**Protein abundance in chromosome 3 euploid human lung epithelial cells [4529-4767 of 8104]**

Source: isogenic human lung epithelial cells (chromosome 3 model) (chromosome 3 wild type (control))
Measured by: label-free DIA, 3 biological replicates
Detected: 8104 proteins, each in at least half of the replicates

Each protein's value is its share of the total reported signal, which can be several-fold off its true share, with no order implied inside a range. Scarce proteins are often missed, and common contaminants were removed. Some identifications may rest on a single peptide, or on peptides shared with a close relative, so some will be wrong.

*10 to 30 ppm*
ACAD10 (Acyl-CoA dehydrogenase family member 10); ACOT11 (Acyl-coenzyme A thioesterase 11); AFG2A (ATPase family gene 2 protein homolog A); AGRN (Agrin); AHR (Aryl hydrocarbon receptor); AKAP17A (A-kinase anchor protein 17A); AKTIP (AKT-interacting protein); ALKBH6 (Probable RNA/DNA demethylase ALKBH6); ALPP (Alkaline phosphatase, placental type); ANAPC5 (Anaphase-promoting complex subunit 5); ANKRD17 (Ankyrin repeat domain-containing protein 17); ANO10 (Anoctamin-10); AP4S1 (AP-4 complex subunit sigma-1); ARFIP2 (Arfaptin-2); ARHGAP26 (Rho GTPase-activating protein 26); ARHGEF12 (Rho guanine nucleotide exchange factor 12); ASF1A (Histone chaperone ASF1A); ASL (Argininosuccinate lyase); ATP6AP2 (Renin receptor); ATP6V0A2 (V-type proton ATPase 116 kDa subunit a 2); ATP9A (Probable phospholipid-transporting ATPase IIA); AVEN (Cell death regulator Aven); BCL7C (B-cell CLL/lymphoma 7 protein family member C); BLOC1S1 (Biogenesis of lysosome-related organelles complex 1 subunit 1).
BOLA3 (BolA-like protein 3); BRD7 (Bromodomain-containing protein 7); BRIP1 (Fanconi anemia group J protein); C1orf198 (Uncharacterized protein C1orf198); C1orf50 (Uncharacterized protein C1orf50); C5orf22 (UPF0489 protein C5orf22); C5orf24 (UPF0461 protein C5orf24); CAPN7 (Calpain-7); CASP8 (Caspase-8); CCNL1 (Cyclin-L1); CD99 (CD99 antigen); CDC26 (Anaphase-promoting complex subunit CDC26); CDCA3 (Cell division cycle-associated protein 3); CDK6 (Cyclin-dependent kinase 6); CDKAL1 (Threonylcarbamoyladenosine tRNA methylthiotransferase); CENPA (Histone H3-like centromeric protein A); CEP85 (Centrosomal protein of 85 kDa); CHAC2 (Glutathione-specific gamma-glutamylcyclotransferase 2); CMTM7 (CKLF-like MARVEL transmembrane domain-containing protein 7); CNOT11 (CCR4-NOT transcription complex subunit 11); COBLL1 (Cordon-bleu protein-like 1); COQ6 (Ubiquinone biosynthesis monooxygenase COQ6, mitochondrial); CRIP1 (Cysteine-rich protein 1); CSRP2 (Cysteine and glycine-rich protein 2).
CYHR1; CYTH2 (Cytohesin-2); DCAF1 (DDB1- and CUL4-associated factor 1); DENND10 (DENN domain-containing protein 10); DHX33 (ATP-dependent RNA helicase DHX33); DMAC2 (Distal membrane-arm assembly complex protein 2); DMAC2L (ATP synthase subunit s, mitochondrial); DNAJC21 (DnaJ homolog subfamily C member 21); DTWD2 (tRNA-uridine aminocarboxypropyltransferase 2); ECE1 (Endothelin-converting enzyme 1); EIF4EBP2 (Eukaryotic translation initiation factor 4E-binding protein 2); ELMO2 (Engulfment and cell motility protein 2); ELMO3 (Engulfment and cell motility protein 3); EPB41L5 (Band 4.1-like protein 5); ESS2 (Splicing factor ESS-2 homolog); FAM168B (Myelin-associated neurite-outgrowth inhibitor); FAM184B (Protein FAM184B); FAM76B (Protein FAM76B); FAM83F (Protein FAM83F); FDX2 (Ferredoxin-2, mitochondrial); FMC1 (Protein FMC1 homolog); FZR1 (Fizzy-related protein homolog); GDA (Guanine deaminase); GDAP2 (Ganglioside-induced differentiation-associated protein 2).
GGA3 (ADP-ribosylation factor-binding protein GGA3); GLRX (Glutaredoxin-1); GOLIM4 (Golgi integral membrane protein 4); GPR89A (Golgi pH regulator A); GRHL2 (Grainyhead-like protein 2 homolog); GTF2H2 (General transcription factor IIH subunit 2); GTPBP3 (5-taurinomethyluridine-[tRNA] synthase subunit GTPB3, mitochondrial); HAUS7 (HAUS augmin-like complex subunit 7); HIF1AN (Hypoxia-inducible factor 1-alpha inhibitor); HIP1 (Huntingtin-interacting protein 1); HLA-B (HLA class I histocompatibility antigen, B alpha chain); HOMER1 (Homer protein homolog 1); HOOK1 (Protein Hook homolog 1); HSPA13 (Heat shock 70 kDa protein 13); ICMT (Protein-S-isoprenylcysteine O-methyltransferase); INO80E (INO80 complex subunit E); INTS6 (Integrator complex subunit 6); IRS2 (Insulin receptor substrate 2); ITSN1 (Intersectin-1); KCTD15 (BTB/POZ domain-containing protein KCTD15); KDM2A (Lysine-specific demethylase 2A); KIF3B (Kinesin-like protein KIF3B); KRAS (GTPase KRas); KRTCAP2 (Dolichyl-diphosphooligosaccharide--protein glycosyltransferase subunit KCP2).
LDLRAP1 (Low density lipoprotein receptor adapter protein 1); LENG1 (Leukocyte receptor cluster member 1); LGSN (Lengsin); LLGL2 (LLGL scribble cell polarity complex component 2); LPIN1 (Phosphatidate phosphatase LPIN1); LRCH4 (Leucine-rich repeat and calponin homology domain-containing protein 4); MAP3K7 (Mitogen-activated protein kinase kinase kinase 7); MCEE (Methylmalonyl-CoA epimerase, mitochondrial); MCUR1 (Mitochondrial calcium uniporter regulator 1); MECP2 (Methyl-CpG-binding protein 2); MED16 (Mediator of RNA polymerase II transcription subunit 16); MED22 (Mediator of RNA polymerase II transcription subunit 22); MED9 (Mediator of RNA polymerase II transcription subunit 9); MEN1 (Menin); METTL13 (eEF1A lysine and N-terminal methyltransferase); METTL5 (rRNA N(6)-adenosine-methyltransferase METTL5); MICAL3 ([F-actin]-monooxygenase MICAL3); MIDEAS (Mitotic deacetylase-associated SANT domain protein); MINDY3 (Ubiquitin carboxyl-terminal hydrolase MINDY-3); MINK1 (Misshapen-like kinase 1); MLST8 (Target of rapamycin complex subunit LST8); MOV10 (Helicase MOV-10); MPG (DNA-3-methyladenine glycosylase); MRPL30 (Large ribosomal subunit protein uL30m).
MRPL51 (Large ribosomal subunit protein mL51); MRPS18C (Small ribosomal subunit protein bS18m); MRTFB (Myocardin-related transcription factor B); MST1R (Macrophage-stimulating protein receptor); MT-ND1 (NADH-ubiquinone oxidoreductase chain 1); MTA1 (Metastasis-associated protein MTA1); MTG1 (Mitochondrial ribosome-associated GTPase 1); MTMR6 (Phosphatidylinositol-3,5-bisphosphate 3-phosphatase MTMR6); MTR (Methionine synthase); MXRA7 (Matrix-remodeling-associated protein 7); MZT1 (Mitotic-spindle organizing protein 1); NAA16 (N-alpha-acetyltransferase 16, NatA auxiliary subunit); NDOR1 (NADPH-dependent diflavin oxidoreductase 1); NEDD1 (Protein NEDD1); NFIB (Nuclear factor 1 B-type); NFXL1 (NF-X1-type zinc finger protein NFXL1); NGLY1 (Peptide-N(4)-(N-acetyl-beta-glucosaminyl)asparagine amidase); NHSL1 (NHS-like protein 1); NISCH (Nischarin); NMI (N-myc-interactor); NOPCHAP1 (NOP protein chaperone 1); NT5E (5'-nucleotidase); OXNAD1 (Oxidoreductase NAD-binding domain-containing protein 1); PACS1 (Phosphofurin acidic cluster sorting protein 1).
PAK4 (Serine/threonine-protein kinase PAK 4); PARP4 (Protein mono-ADP-ribosyltransferase PARP4); PCNT (Pericentrin); PDCL (Phosducin-like protein); PDPK1 (3-phosphoinositide-dependent protein kinase 1); PEX3 (Peroxisomal biogenesis factor 3); PHC2 (Polyhomeotic-like protein 2); PHC3 (Polyhomeotic-like protein 3); PHF3 (PHD finger protein 3); PHKB (Phosphorylase b kinase regulatory subunit beta); PINX1 (PIN2/TERF1-interacting telomerase inhibitor 1); PLK1 (Serine/threonine-protein kinase PLK1); PLSCR1 (Phospholipid scramblase 1); POLA1 (DNA polymerase alpha catalytic subunit); POLB (DNA polymerase beta); POLRMT (DNA-directed RNA polymerase, mitochondrial); POMC (Pro-opiomelanocortin); PPCDC (Phosphopantothenoylcysteine decarboxylase); PPIP5K2 (Inositol hexakisphosphate and diphosphoinositol-pentakisphosphate kinase 2); PRKD2 (Serine/threonine-protein kinase D2); PTPMT1 (Phosphatidylglycerophosphatase and protein-tyrosine phosphatase 1); PUS7L (Pseudouridylate synthase PUS7L); RAB2B (Ras-related protein Rab-2B); RAD1 (Cell cycle checkpoint protein RAD1).
RALGAPB (Ral GTPase-activating protein subunit beta); RBFOX2 (RNA binding protein fox-1 homolog 2); RBL1 (Retinoblastoma-like protein 1); RBMX2 (RNA-binding motif protein, X-linked 2); RCOR3 (REST corepressor 3); REEP3 (Receptor expression-enhancing protein 3); RMND1 (Required for meiotic nuclear division protein 1 homolog); ROCK1 (Rho-associated protein kinase 1); RPAP1 (RNA polymerase II-associated protein 1); RPP14 (Ribonuclease P protein subunit p14); SCRN3 (Secernin-3); SDF2 (Stromal cell-derived factor 2); SERINC1 (Serine incorporator 1); SERINC3 (Serine incorporator 3); SERPINB13 (Serpin B13); SLC20A1 (Sodium-dependent phosphate transporter 1); SLC49A4 (Solute carrier family 49 member 4); SLFN5 (Schlafen family member 5); SMARCD1 (SWI/SNF-related matrix-associated actin-dependent regulator of chromatin subfamily D member 1); SNF8 (Vacuolar-sorting protein SNF8); SP100 (Nuclear autoantigen Sp-100); SPAST (Spastin); SPC24 (Kinetochore protein Spc24); SPC25 (Kinetochore protein Spc25).
SPRYD7 (SPRY domain-containing protein 7); SRGAP1 (SLIT-ROBO Rho GTPase-activating protein 1); ST7 (Suppressor of tumorigenicity 7 protein); STEEP1 (STING ER exit protein); STK11IP (Serine/threonine-protein kinase 11-interacting protein); STON2 (Stonin-2); SUOX (Sulfite oxidase, mitochondrial); SUPT7L (STAGA complex 65 subunit gamma); SURF1 (Surfeit locus protein 1); SYS1 (Protein SYS1 homolog); TBC1D24 (TBC1 domain family member 24); TBCEL (Tubulin-specific chaperone cofactor E-like protein); TBP (TATA-box-binding protein); TCIRG1 (V-type proton ATPase 116 kDa subunit a 3); TEP1 (Telomerase protein component 1); TEX2 (Testis-expressed protein 2); TEX261 (Protein TEX261); TFCP2L1 (Transcription factor CP2-like protein 1); THAP4 (Peroxynitrite isomerase THAP4); TIMM29 (Mitochondrial import inner membrane translocase subunit Tim29); TLE3 (Transducin-like enhancer protein 3); TM7SF3 (Transmembrane 7 superfamily member 3); TMEM179B (Transmembrane protein 179B); TMEM41B (Transmembrane protein 41B).
TMEM87A (Transmembrane protein 87A); TP53BP2 (Apoptosis-stimulating of p53 protein 2); TRIM32 (E3 ubiquitin-protein ligase TRIM32); TRUB1 (Pseudouridylate synthase TRUB1); TTF2 (Transcription termination factor 2); TYW1 (S-adenosyl-L-methionine-dependent tRNA 4-demethylwyosine synthase TYW1); UBL7 (Ubiquitin-like protein 7); UEVLD (Ubiquitin-conjugating enzyme E2 variant 3); UFSP2 (Ufm1-specific protease 2); UQCC5 (Ubiquinol-cytochrome c reductase complex assembly factor 5); USP16 (Ubiquitin carboxyl-terminal hydrolase 16); USP48 (Ubiquitin carboxyl-terminal hydrolase 48); UTRN (Utrophin); VPS72 (Vacuolar protein sorting-associated protein 72 homolog); WDR81 (WD repeat-containing protein 81); XPO6 (Exportin-6); ZBTB11 (Zinc finger and BTB domain-containing protein 11); ZC2HC1A (Zinc finger C2HC domain-containing protein 1A); ZFP36L2 (mRNA decay activator protein ZFP36L2); ZKSCAN1 (Zinc finger protein with KRAB and SCAN domains 1); ZMAT2 (Zinc finger matrin-type protein 2); ZNF24 (Zinc finger protein 24); ZNHIT6 (Box C/D snoRNA protein 1).